2-Hydroxyhexanoic acid

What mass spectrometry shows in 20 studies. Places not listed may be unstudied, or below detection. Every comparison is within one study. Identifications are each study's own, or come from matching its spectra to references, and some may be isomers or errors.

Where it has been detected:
* blood plasma (Homo sapiens) — 4 studies
* blood serum (Mus musculus) — 3 studies
* blood serum (Homo sapiens) — 2 studies
* liver (Mus musculus) — 2 studies
* cultured cells (Acinetobacter johnsonii) — 1 study
* cultured cells (Acinetobacter radioresistens) — 1 study
* blood plasma (Bos taurus) — 1 study
* uterine fluid (Bos taurus) — 1 study
* ileum (Canis lupus familiaris) — 1 study
* colon (Canis lupus familiaris) — 1 study
* rectum (Canis lupus familiaris) — 1 study
* feces (Felis catus) — 1 study
* blood serum (Homo sapiens with Plasmodium falciparum) — 1 study
* feces (Homo sapiens) — 1 study
* liver (Homo sapiens) — 1 study
* primary tumor (Homo sapiens) — 1 study
* metastatic tumor (Homo sapiens) — 1 study
* lung (Mus musculus) — 1 study
* cecal contents (Mus musculus with Clostridium sporogenes) — 1 study
* feces (Mus musculus with Clostridium sporogenes) — 1 study
* urine (Mus musculus) — 1 study
* cecal contents (Mus musculus with Bacteroides thetaiotaomicron with Clostridium sporogenes with Escherichia coli) — 1 study
* cecal contents (Mus musculus with Bacteroides thetaiotaomicron with Clostridium sporogenes with Escherichia coli with Clostridioides difficile) — 1 study
* rumen fluid (Ovis aries) — 1 study
* cultured cells (Salmonella enterica) — 1 study
* feces (Sus scrofa) — 1 study
* feces (Sus scrofa with Escherichia coli) — 1 study
* feces (microbial community with Canis lupus familiaris) — 1 study

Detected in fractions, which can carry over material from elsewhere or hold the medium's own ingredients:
* cultured cells, culture medium (Acinetobacter johnsonii) — 1 study
* cultured cells, culture medium (Acinetobacter radioresistens) — 1 study

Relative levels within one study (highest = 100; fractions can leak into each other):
* Canis lupus familiaris: rectum 100, ileum 62, colon 42, duodenum 6

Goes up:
* Salmonella enterica serovar Typhimurium cells grown in M9 minimal medium; ridA knockout vs wild type: 4.3x (n=6)
* Salmonella enterica serovar Typhimurium cells grown in M9 minimal medium; ridA Rid2 Rid7 triple knockout vs wild type: 3x (n=6)
* feces of healthy adult domestic shorthair cats; clindamycin with placebo (days 26-28) vs baseline: 7.6x (n=8)
* feces of healthy adult domestic shorthair cats; clindamycin with synbiotic (days 26-28) vs baseline: 15x (n=8)
* feces of healthy adult domestic shorthair research cats; clindamycin with synbiotic (end of 21-day treatment) vs baseline: 13x (n=7)

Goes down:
* blood plasma of Holstein dairy cows; cows with metritis vs cows without metritis, at calving: 1.8x (n=51)
* serum of children; Plasmodium falciparum malaria vs before infection: 1.5x (n=99)
* tumor tissue from people with fibrolamellar carcinoma vs liver tissue from people; primary fibrolamellar carcinoma vs adjacent non-malignant liver: 1.9x (n=6)
* uterine fluid of Holstein dairy cows; cows with metritis vs matched cows without metritis, on the day of metritis diagnosis: 3.4x (n=52)

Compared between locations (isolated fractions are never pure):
* intestinal contents of healthy adult dogs; ileum vs duodenum: 8.7x higher (n=6)